Macaca mulatta CALR Calreticulin

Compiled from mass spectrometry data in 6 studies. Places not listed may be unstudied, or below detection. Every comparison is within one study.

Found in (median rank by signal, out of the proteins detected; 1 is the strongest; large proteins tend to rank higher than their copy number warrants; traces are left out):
- pancreas [no. 68 of 5300 (1 study)]
- thyroid gland [no. 69 of 5000 (1 study)]
- duodenum [no. 87 of 5900 (1 study)]
- liver [no. 89 of 4900 (1 study)]
- stomach [no. 100 of 6600 (1 study)]
- ovary [no. 94 of 4400 (1 study)]
- spleen [no. 130 of 6400 (1 study)]
- thymus [no. 140 of 6800 (1 study)]
- uterus [no. 140 of 4800 (1 study)]
- fallopian tube [no. 190 of 6400 (1 study)]
- kidney [no. 200 of 5900 (1 study)]
- seminal plasma [no. 110 of 1600 (1 study)]
- pituitary gland [no. 240 of 7200 (1 study)]
- carotid artery [no. 210 of 4500 (1 study)]
- femoral vein [no. 230 of 3300 (1 study)]
- supramarginal gyrus [no. 340 of 6200 (1 study)]
- femoral artery [no. 270 of 3500 (1 study)]
- superior temporal gyrus [no. 440 of 6000 (1 study)]
- hypothalamus [no. 480 of 6100 (1 study)]
- entorhinal cortex [no. 230 of 1300 (1 study)]
- frontal pole [no. 530 of 6000 (1 study)]
- primary visual cortex [no. 240 of 1200 (1 study)]
- dorsolateral prefrontal cortex [no. 310 of 1100 (1 study)]
- cerebrospinal fluid [no. 260 of 750 (1 study)]
- heart [no. 570 of 3300 (1 study)]
- skeletal muscle [no. 700 of 2000 (1 study)]

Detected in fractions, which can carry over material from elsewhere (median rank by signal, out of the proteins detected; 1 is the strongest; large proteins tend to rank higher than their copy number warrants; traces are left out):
- amniotic fluid, depleted of abundant proteins [no. 100 of 1300 (1 study)]
- prefrontal cortex, heat-stable fraction [no. 110 of 1200 (1 study)]